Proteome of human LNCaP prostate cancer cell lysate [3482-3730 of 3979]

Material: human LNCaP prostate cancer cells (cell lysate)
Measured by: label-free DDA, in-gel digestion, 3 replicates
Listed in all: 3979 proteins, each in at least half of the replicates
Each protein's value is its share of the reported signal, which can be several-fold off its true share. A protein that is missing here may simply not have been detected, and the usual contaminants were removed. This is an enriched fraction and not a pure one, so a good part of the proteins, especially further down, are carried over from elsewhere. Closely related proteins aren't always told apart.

rank,gene name,protein,amount (ppm),detected in,known location
3482,AASS,"Alpha-aminoadipic semialdehyde synthase, mitochondrial",4.3,2/3,mitochondrion
3483,EXOC8,Exocyst complex component 8,4.3,3/3,cytoplasm and perinuclear region
3484,DNAAF10,Dynein axonemal assembly factor 10,4.3,2/3,dynein axonemal particle
3485,VWA1,von Willebrand factor A domain-containing protein 1,4.2,3/3,secreted and extracellular space
3486,TWNK,Twinkle mtDNA helicase,4.2,3/3,mitochondrion
3487,SLC25A32,Solute carrier family 25 member 32,4.2,2/3,mitochondrion
3488,MAIP1,"m-AAA protease-interacting protein 1, mitochondrial",4.2,2/3,mitochondrion
3489,CCZ1B,Vacuolar fusion protein CCZ1 homolog B,4.2,2/3,lysosome
3490,LZTFL1,Leucine zipper transcription factor-like protein 1,4.2,2/3,cytoplasm
3491,ASL,Argininosuccinate lyase,4.2,2/3,
3492,DHX57,Putative ATP-dependent RNA helicase DHX57,4.2,2/3,
3493,COX11,"Cytochrome c oxidase assembly protein COX11, mitochondrial",4.2,2/3,mitochondrion
3494,BMI1,Polycomb complex protein BMI-1,4.2,2/3,nucleus and cytoplasm
3495,BIN1,Myc box-dependent-interacting protein 1,4.2,2/3,nucleus and cytoplasm
3496,DMAP1,DNA methyltransferase 1-associated protein 1,4.2,2/3,nucleus and cytoplasm
3497,TMEM192,Transmembrane protein 192,4.1,2/3,lysosome and late endosome
3498,OS9,Protein OS-9,4.1,2/3,endoplasmic reticulum
3499,SPOCK1,Testican-1,4.1,3/3,secreted and extracellular space
3500,AUH,"Methylglutaconyl-CoA hydratase, mitochondrial",4.1,2/3,mitochondrion
3501,HDDC2,5'-deoxynucleotidase HDDC2,4.1,2/3,
3502,UBXN7,UBX domain-containing protein 7,4.1,3/3,nucleus
3503,TIMELESS,Protein timeless homolog,4.1,2/3,nucleus and chromosome
3504,ARHGAP29,Rho GTPase-activating protein 29,4.1,2/3,
3505,PFN2,Profilin-2,4.1,3/3,cytoplasm and cytoskeleton
3506,DUSP12,Dual specificity protein phosphatase 12,4.1,2/3,nucleus and cytoplasm
3507,B2M,Beta-2-microglobulin,4.1,3/3,secreted and cell surface
3508,PKP4,Plakophilin-4,4,2/3,cell junction and desmosome
3509,NNMT,Nicotinamide N-methyltransferase,4,3/3,cytoplasm
3510,ST14,Suppressor of tumorigenicity 14 protein,4,3/3,membrane
3511,ALG12,"Dol-P-Man:Man(7)GlcNAc(2)-PP-Dol alpha-1,6-mannosyltransferase",4,2/3,endoplasmic reticulum
3512,USP4,Ubiquitin carboxyl-terminal hydrolase 4,4,2/3,cytoplasm and nucleus
3513,RARS2,"Probable arginine--tRNA ligase, mitochondrial",4,3/3,mitochondrion
3514,MORF4L2,Mortality factor 4-like protein 2,4,2/3,nucleus
3515,DLG3,Disks large homolog 3,4,2/3,
3516,LSM8,U6 snRNA-associated Sm-like protein LSm8,4,2/3,nucleus
3517,CTDP1,RNA polymerase II subunit A C-terminal domain phosphatase,4,2/3,nucleus and cytoplasm
3518,DSG4,Desmoglein-4,4,2/3,cell membrane and cell junction
3519,FAM20B,Glycosaminoglycan xylosylkinase,4,3/3,Golgi
3520,PTCD1,"Pentatricopeptide repeat-containing protein 1, mitochondrial",4,3/3,mitochondrion
3521,HIF1AN,Hypoxia-inducible factor 1-alpha inhibitor,4,3/3,nucleus and cytoplasm
3522,SLC30A9,"Proton-coupled zinc antiporter SLC30A9, mitochondrial",3.9,3/3,mitochondrion and nucleus
3523,RPE,Ribulose-phosphate 3-epimerase,3.9,2/3,
3524,ASCC1,Activating signal cointegrator 1 complex subunit 1,3.9,2/3,nucleus
3525,GALM,Galactose mutarotase,3.9,3/3,cytoplasm
3526,DVL2,Segment polarity protein dishevelled homolog DVL-2,3.9,2/3,cell membrane and cytoplasm
3527,EXT2,Exostosin-2,3.9,2/3,Golgi and endoplasmic reticulum
3528,SCD,Stearoyl-CoA desaturase,3.9,2/3,endoplasmic reticulum
3529,EPN3,Epsin-3,3.9,2/3,cytoplasm and perinuclear region
3530,DLGAP4,Disks large-associated protein 4,3.9,3/3,membrane
3531,ATP11C,Phospholipid-transporting ATPase IG,3.8,2/3,cell membrane and endoplasmic reticulum
3532,NBN,Nibrin,3.8,2/3,nucleus and chromosome
3533,AKAP17A,A-kinase anchor protein 17A,3.8,2/3,nucleus
3534,VPS33B,Vacuolar protein sorting-associated protein 33B,3.8,3/3,late endosome membrane and lysosome
3535,BOLA2,BolA-like protein 2,3.8,2/3,cytoplasm and nucleus
3536,TBPL1,TATA box-binding protein-like 1,3.8,2/3,cytoplasm and nucleus
3537,SHCBP1,SHC SH2 domain-binding protein 1,3.8,3/3,midbody and cytoplasm
3538,SLC25A40,Mitochondrial glutathione transporter SLC25A40,3.8,2/3,mitochondrion
3539,HSP90AA2P,Heat shock protein HSP 90-alpha A2,3.8,2/3,cytoplasm
3540,TRAPPC4,Trafficking protein particle complex subunit 4,3.8,3/3,postsynaptic cell membrane and Golgi
3541,CIAO1,Probable cytosolic iron-sulfur protein assembly protein CIAO1,3.7,3/3,cytoplasm
3542,TIMM17A,Mitochondrial import inner membrane translocase subunit Tim17-A,3.7,2/3,mitochondrion
3543,TMEM63B,Mechanosensitive cation channel TMEM63B,3.7,2/3,cell membrane and endoplasmic reticulum
3544,MRPS26,Small ribosomal subunit protein mS26,3.7,3/3,mitochondrion
3545,TMEM9,Proton-transporting V-type ATPase complex assembly regulator TMEM9,3.7,2/3,lysosome and late endosome membrane
3546,GTF2H4,General transcription factor IIH subunit 4,3.7,3/3,nucleus
3547,FTSJ1,tRNA (cytidine(32)/guanosine(34)-2'-O)-methyltransferase,3.7,3/3,cytoplasm and nucleus
3548,PLTP,Phospholipid transfer protein,3.7,3/3,secreted and nucleus
3549,PPFIBP1,Liprin-beta-1,3.7,2/3,cytoplasm and cell cortex
3550,XXYLT1,Xyloside xylosyltransferase 1,3.7,2/3,endoplasmic reticulum
3551,MAGEA10,Melanoma-associated antigen 10,3.7,2/3,nucleus
3552,MPC2,Mitochondrial pyruvate carrier 2,3.7,3/3,mitochondrion
3553,TBC1D23,TBC1 domain family member 23,3.7,2/3,Golgi and cytoplasmic vesicle
3554,CD55,Complement decay-accelerating factor,3.7,3/3,cell membrane and secreted
3555,SAA4,Serum amyloid A-4 protein,3.7,2/3,secreted
3556,KLKB1,Plasma kallikrein,3.7,3/3,secreted
3557,MRPS10,Small ribosomal subunit protein uS10m,3.7,3/3,mitochondrion
3558,PIK3CD,"Phosphatidylinositol 4,5-bisphosphate 3-kinase catalytic subunit delta isoform",3.7,2/3,cytoplasm
3559,TUT7,Terminal uridylyltransferase 7,3.7,3/3,cytoplasm
3560,ARL8A,ADP-ribosylation factor-like protein 8A,3.6,3/3,late endosome membrane and lysosome
3561,ALG10,"Dol-P-Glc:Glc(2)Man(9)GlcNAc(2)-PP-Dol alpha-1,2-glucosyltransferase",3.6,2/3,endoplasmic reticulum
3562,WLS,Protein wntless homolog,3.6,3/3,Golgi and cytoplasmic vesicle membrane
3563,FAM234A,Protein FAM234A,3.6,2/3,membrane
3564,GPC4,Glypican-4,3.6,3/3,cell membrane and secreted
3565,CASP6,Caspase-6,3.6,3/3,cytoplasm and nucleus
3566,EXOC3,Exocyst complex component 3,3.6,2/3,cytoplasm and perinuclear region
3567,QTRT2,Queuine tRNA-ribosyltransferase accessory subunit 2,3.6,3/3,cytoplasm and mitochondrion
3568,NUCB1,Nucleobindin-1,3.5,3/3,Golgi and cytoplasm
3569,MAPKAPK2,MAP kinase-activated protein kinase 2,3.5,2/3,cytoplasm and nucleus
3570,FANCD2,Fanconi anemia group D2 protein,3.5,3/3,nucleus
3571,NADSYN1,Glutamine-dependent NAD(+) synthetase,3.5,3/3,
3572,TAOK2,Serine/threonine-protein kinase TAO2,3.5,2/3,cytoplasmic vesicle membrane and cytoplasm
3573,POLR2E,"DNA-directed RNA polymerases I, II, and III subunit RPABC1",3.5,2/3,nucleus and nucleolus
3574,ARL6IP1,ADP-ribosylation factor-like protein 6-interacting protein 1,3.5,2/3,endomembrane system and endoplasmic reticulum
3575,LRRC8E,Volume-regulated anion channel subunit LRRC8E,3.5,3/3,cell membrane and endoplasmic reticulum
3576,ENPP1,Ectonucleotide pyrophosphatase/phosphodiesterase family member 1,3.5,2/3,cell membrane and basolateral cell membrane
3577,PLS1,Plastin-1,3.5,3/3,cytoplasm and cell projection
3578,GRAMD1A,Protein Aster-A,3.4,2/3,endoplasmic reticulum and cell membrane
3579,PVR,Poliovirus receptor,3.4,2/3,cell membrane and secreted
3580,MAGED1,Melanoma-associated antigen D1,3.4,2/3,cytoplasm and cell membrane
3581,YIPF2,Protein YIPF2,3.4,3/3,Golgi and late endosome membrane
3582,UTP15,U3 small nucleolar RNA-associated protein 15 homolog,3.4,2/3,nucleus and nucleolus
3583,PSMB8,Proteasome subunit beta type-8,3.4,2/3,cytoplasm and nucleus
3584,KAT7,Histone acetyltransferase KAT7,3.4,2/3,nucleus and chromosome
3585,SAPCD2,Suppressor APC domain-containing protein 2,3.4,3/3,cytoplasm and nucleus
3586,XYLT2,Xylosyltransferase 2,3.4,3/3,Golgi and secreted
3587,TOR3A,Torsin-3A,3.4,2/3,cytoplasm and endoplasmic reticulum
3588,PSMG3,Proteasome assembly chaperone 3,3.3,2/3,
3589,GSDMD,Gasdermin-D,3.3,3/3,cytoplasm and cytosol
3590,CAPN5,Calpain-5,3.3,3/3,
3591,C2CD2,C2 domain-containing protein 2,3.3,3/3,membrane
3592,PCSK6,Proprotein convertase subtilisin/kexin type 6,3.3,3/3,secreted and endoplasmic reticulum
3593,DNAJB4,DnaJ homolog subfamily B member 4,3.3,3/3,cytoplasm and cell membrane
3594,RBBP9,Serine hydrolase RBBP9,3.3,3/3,
3595,CNPY3,Protein canopy homolog 3,3.3,2/3,endoplasmic reticulum
3596,KIF20A,Kinesin-like protein KIF20A,3.3,2/3,Golgi and cytoplasm
3597,NUDT3,Diphosphoinositol polyphosphate phosphohydrolase 1,3.3,2/3,cytoplasm and nucleus
3598,UBA5,Ubiquitin-like modifier-activating enzyme 5,3.3,2/3,cytoplasm and nucleus
3599,NEDD1,Protein NEDD1,3.3,2/3,cytoplasm and cytoskeleton
3600,AKT2,RAC-beta serine/threonine-protein kinase,3.3,2/3,cytoplasm and nucleus
3601,EXD2,Exonuclease 3'-5' domain-containing protein 2,3.3,2/3,mitochondrion and nucleus
3602,SMYD5,Protein-lysine N-trimethyltransferase SMYD5,3.3,3/3,cytoplasm
3603,ZNF148,Zinc finger protein 148,3.2,3/3,nucleus
3604,CYP27A1,"Sterol 26-hydroxylase, mitochondrial",3.2,3/3,mitochondrion
3605,ZG16B,Pancreatic adenocarcinoma up-regulated factor,3.2,2/3,secreted and cytoplasm
3606,ESRP1,Epithelial splicing regulatory protein 1,3.2,2/3,nucleus
3607,UBR7,Putative E3 ubiquitin-protein ligase UBR7,3.2,3/3,
3608,ANAPC4,Anaphase-promoting complex subunit 4,3.2,2/3,nucleus
3609,UBQLN4,Ubiquilin-4,3.2,2/3,nucleus and cytoplasm
3610,TMEM70,"Transmembrane protein 70, mitochondrial",3.2,2/3,mitochondrion
3611,AFDN,Afadin,3.2,2/3,cell junction and adherens junction
3612,RFX1,MHC class II regulatory factor RFX1,3.2,2/3,nucleus
3613,CCNT1,Cyclin-T1,3.2,2/3,nucleus
3614,RPL32,Large ribosomal subunit protein eL32,3.2,3/3,cytoplasm
3615,INHBB,Inhibin beta B chain,3.2,2/3,secreted
3616,STAM,Signal transducing adapter molecule 1,3.2,2/3,cytoplasm and early endosome membrane
3617,GINS3,DNA replication complex GINS protein PSF3,3.2,2/3,nucleus and chromosome
3618,GDAP2,Ganglioside-induced differentiation-associated protein 2,3.2,2/3,
3619,DDB2,DNA damage-binding protein 2,3.2,2/3,nucleus and chromosome
3620,SMNDC1,Survival of motor neuron-related-splicing factor 30,3.2,3/3,nucleus and cajal body
3621,USP8,Ubiquitin carboxyl-terminal hydrolase 8,3.2,3/3,cytoplasm and nucleus
3622,CELF1,CUGBP Elav-like family member 1,3.1,3/3,nucleus and cytoplasm
3623,TCOF1,Treacle protein,3.1,3/3,nucleus and nucleolus
3624,WDR4,tRNA (guanine-N(7)-)-methyltransferase non-catalytic subunit WDR4,3.1,2/3,nucleus and chromosome
3625,PROCR,Endothelial protein C receptor,3.1,2/3,membrane
3626,MTERF3,"Transcription termination factor 3, mitochondrial",3.1,2/3,mitochondrion
3627,NECTIN2,Nectin-2,3.1,3/3,cell membrane
3628,LNPK,Endoplasmic reticulum junction formation protein lunapark,3.1,2/3,endoplasmic reticulum
3629,SRSF4,Serine/arginine-rich splicing factor 4,3.1,2/3,nucleus
3630,HOXB13,Homeobox protein Hox-B13,3,3/3,nucleus
3631,NANP,N-acylneuraminate-9-phosphatase,3,2/3,
3632,CDV3,Protein CDV3 homolog,3,3/3,cytoplasm
3633,ARHGAP18,Rho GTPase-activating protein 18,3,3/3,cytoplasm
3634,TRMT6,tRNA (adenine(58)-N(1))-methyltransferase non-catalytic subunit TRM6,3,3/3,nucleus
3635,MYEF2,Myelin expression factor 2,3,2/3,nucleus
3636,SYVN1,E3 ubiquitin-protein ligase synoviolin,3,3/3,endoplasmic reticulum
3637,F8A1,40-kDa huntingtin-associated protein,3,3/3,cytoplasm and nucleus
3638,APOBEC3C,DNA dC->dU-editing enzyme APOBEC-3C,3,3/3,nucleus and cytoplasm
3639,PDZD8,PDZ domain-containing protein 8,3,2/3,endoplasmic reticulum
3640,CEP97,Centrosomal protein of 97 kDa,3,2/3,cytoplasm and cytoskeleton
3641,UVSSA,UV-stimulated scaffold protein A,3,2/3,chromosome
3642,KPNA1,Importin subunit alpha-5,3,2/3,cytoplasm and nucleus
3643,NDUFB8,"NADH dehydrogenase [ubiquinone] 1 beta subcomplex subunit 8, mitochondrial",2.9,2/3,mitochondrion
3644,COX5A,"Cytochrome c oxidase subunit 5A, mitochondrial",2.9,2/3,mitochondrion
3645,SIRT3,"NAD-dependent protein deacetylase sirtuin-3, mitochondrial",2.9,2/3,mitochondrion
3646,ZYG11B,Protein zyg-11 homolog B,2.9,3/3,cytoplasm
3647,MTIF2,"Translation initiation factor IF-2, mitochondrial",2.9,2/3,mitochondrion
3648,NQO2,Ribosyldihydronicotinamide dehydrogenase [quinone],2.9,2/3,cytoplasm
3649,ENDOG,"Endonuclease G, mitochondrial",2.9,2/3,mitochondrion
3650,HSD17B7,3-keto-steroid reductase/17-beta-hydroxysteroid dehydrogenase 7,2.9,2/3,endoplasmic reticulum
3651,KBTBD7,Kelch repeat and BTB domain-containing protein 7,2.9,3/3,cytoplasm and nucleus
3652,ASAP2,"Arf-GAP with SH3 domain, ANK repeat and PH domain-containing protein 2",2.9,2/3,cytoplasm and Golgi
3653,GSTM2,Glutathione S-transferase Mu 2,2.9,2/3,cytoplasm
3654,POF1B,Protein POF1B,2.9,3/3,cell junction and tight junction
3655,RBM22,Pre-mRNA-splicing factor RBM22,2.9,2/3,nucleus and cytoplasm
3656,LRRC8A,Volume-regulated anion channel subunit LRRC8A,2.8,3/3,cell membrane and lysosome
3657,MAPK8,Mitogen-activated protein kinase 8,2.8,3/3,cytoplasm and nucleus
3658,TMEM41A,Transmembrane protein 41A,2.8,3/3,membrane
3659,POLD3,DNA polymerase delta subunit 3,2.8,2/3,cytoplasm and nucleus
3660,UBE2E1,Ubiquitin-conjugating enzyme E2 E1,2.8,2/3,nucleus
3661,GLE1,mRNA export factor GLE1,2.8,2/3,nucleus and cytoplasm
3662,ATP1A3,Sodium/potassium-transporting ATPase subunit alpha-3,2.8,3/3,cell membrane
3663,SCAF1,"Splicing factor, arginine/serine-rich 19",2.8,3/3,nucleus
3664,SLCO4A1,Solute carrier organic anion transporter family member 4A1,2.8,2/3,cell membrane
3665,NSMCE3,Non-structural maintenance of chromosomes element 3 homolog,2.8,2/3,cytoplasm and nucleus
3666,MAGEA6,Melanoma-associated antigen 6,2.8,3/3,
3667,SMARCAL1,SWI/SNF-related matrix-associated actin-dependent regulator of chromatin subfamily A-like protein 1,2.8,2/3,nucleus
3668,AP3S1,AP-3 complex subunit sigma-1,2.8,2/3,Golgi and cytoplasmic vesicle membrane
3669,DIP2A,Disco-interacting protein 2 homolog A,2.8,3/3,cell membrane and mitochondrion
3670,PIGG,"GPI ethanolamine phosphate transferase 2, catalytic subunit",2.8,3/3,endoplasmic reticulum
3671,TDP1,Tyrosyl-DNA phosphodiesterase 1,2.8,2/3,nucleus and cytoplasm
3672,ERBIN,Erbin,2.8,2/3,cell junction and hemidesmosome
3673,INSR,Insulin receptor,2.8,3/3,cell membrane and late endosome
3674,SMARCD1,SWI/SNF-related matrix-associated actin-dependent regulator of chromatin subfamily D member 1,2.7,3/3,nucleus
3675,NSUN6,tRNA (cytosine(72)-C(5))-methyltransferase NSUN6,2.7,2/3,cytoplasm
3676,ITGB3,Integrin beta-3,2.7,3/3,cell membrane and cell projection
3677,PCDHGB5,Protocadherin gamma-B5,2.7,2/3,cell membrane
3678,GPRASP2,G-protein coupled receptor-associated sorting protein 2,2.7,3/3,
3679,ASF1A,Histone chaperone ASF1A,2.7,2/3,nucleus and chromosome
3680,MELTF,Melanotransferrin,2.7,3/3,cell membrane
3681,ARMC10,Armadillo repeat-containing protein 10,2.7,3/3,endoplasmic reticulum and mitochondrion
3682,C7orf25,UPF0415 protein C7orf25,2.7,2/3,
3683,GPRC5C,G-protein coupled receptor family C group 5 member C,2.7,3/3,cell membrane and cytoplasmic vesicle membrane
3684,ENPP4,Bis(5'-adenosyl)-triphosphatase ENPP4,2.7,2/3,cell membrane
3685,PRPF38A,Pre-mRNA-splicing factor 38A,2.7,2/3,nucleus
3686,KCTD5,BTB/POZ domain-containing protein KCTD5,2.7,3/3,cytoplasm and cytosol
3687,NCKIPSD,NCK-interacting protein with SH3 domain,2.7,2/3,nucleus
3688,RAB6D,Ras-related protein Rab-6D,2.6,3/3,
3689,YY1,Transcriptional repressor protein YY1,2.6,2/3,nucleus
3690,BORCS6,BLOC-1-related complex subunit 6,2.6,2/3,lysosome
3691,TXLNG,Gamma-taxilin,2.6,2/3,nucleus and cytoplasm
3692,HNRNPLL,Heterogeneous nuclear ribonucleoprotein L-like,2.6,3/3,
3693,LRRN1,Leucine-rich repeat neuronal protein 1,2.6,2/3,membrane
3694,PARP10,Protein mono-ADP-ribosyltransferase PARP10,2.6,2/3,nucleus and nucleolus
3695,KRAS,GTPase KRas,2.6,2/3,cell membrane and endomembrane system
3696,SGSM3,Small G protein signaling modulator 3,2.6,2/3,cytoplasm
3697,PIK3C3,Phosphatidylinositol 3-kinase catalytic subunit type 3,2.5,2/3,midbody and late endosome
3698,SELENOI,Ethanolaminephosphotransferase 1,2.5,3/3,endoplasmic reticulum
3699,DDHD1,Phospholipase DDHD1,2.5,2/3,cytoplasm
3700,UBASH3B,Ubiquitin-associated and SH3 domain-containing protein B,2.5,3/3,cytoplasm and nucleus
3701,NMT2,Glycylpeptide N-tetradecanoyltransferase 2,2.5,3/3,cytoplasm and membrane
3702,DPF2,Zinc finger protein ubi-d4,2.5,2/3,nucleus and cytoplasm
3703,PUM2,Pumilio homolog 2,2.5,2/3,cytoplasm and cytoplasmic granule
3704,ALPP,"Alkaline phosphatase, placental type",2.5,3/3,cell membrane
3705,EHHADH,Peroxisomal bifunctional enzyme,2.5,3/3,peroxisome
3706,BNIP1,Vesicle transport protein SEC20,2.5,2/3,endoplasmic reticulum and mitochondrion
3707,RAB9A,Ras-related protein Rab-9A,2.5,2/3,cell membrane and endoplasmic reticulum
3708,TUBB6,Tubulin beta-6 chain,2.5,3/3,cytoplasm and cytoskeleton
3709,RALGAPA1,Ral GTPase-activating protein subunit alpha-1,2.5,2/3,cytoplasm and nucleus
3710,SLC4A2,Anion exchange protein 2,2.5,2/3,apical cell membrane and basolateral cell membrane
3711,GNA13,Guanine nucleotide-binding protein subunit alpha-13,2.5,3/3,cell membrane and melanosome
3712,MICU2,"Calcium uptake protein 2, mitochondrial",2.5,2/3,mitochondrion
3713,MSH6,DNA mismatch repair protein Msh6,2.5,2/3,nucleus and chromosome
3714,ANKRD50,Ankyrin repeat domain-containing protein 50,2.5,3/3,endosome
3715,FLYWCH2,FLYWCH family member 2,2.5,2/3,
3716,GAN,Gigaxonin,2.5,3/3,cytoplasm and cytoskeleton
3717,PEX11G,Peroxisomal membrane protein 11C,2.4,2/3,peroxisome
3718,RIC8A,Chaperone Ric-8A,2.4,3/3,cytoplasm and cell cortex
3719,RMND5A,E3 ubiquitin-protein transferase RMND5A,2.4,3/3,nucleus and nucleoplasm
3720,COMMD4,COMM domain-containing protein 4,2.4,2/3,cytoplasm and nucleus
3721,ANKMY2,Ankyrin repeat and MYND domain-containing protein 2,2.4,2/3,cell projection and cilium
3722,TNS3,Tensin-3,2.4,2/3,cell junction and focal adhesion
3723,HMMR,Hyaluronan mediated motility receptor,2.4,2/3,cell surface and cytoplasm
3724,VPS37B,Vacuolar protein sorting-associated protein 37B,2.4,2/3,late endosome membrane
3725,GDAP1,Ganglioside-induced differentiation-associated protein 1,2.4,2/3,mitochondrion and cytoplasm
3726,POLR3D,DNA-directed RNA polymerase III subunit RPC4,2.4,2/3,nucleus
3727,TMEM65,Transmembrane protein 65,2.4,2/3,cell membrane and mitochondrion
3728,LRRC20,Leucine-rich repeat-containing protein 20,2.4,2/3,
3729,ACOT8,Acyl-coenzyme A thioesterase 8,2.4,2/3,peroxisome
3730,A2ML1,Alpha-2-macroglobulin-like protein 1,2.4,2/3,secreted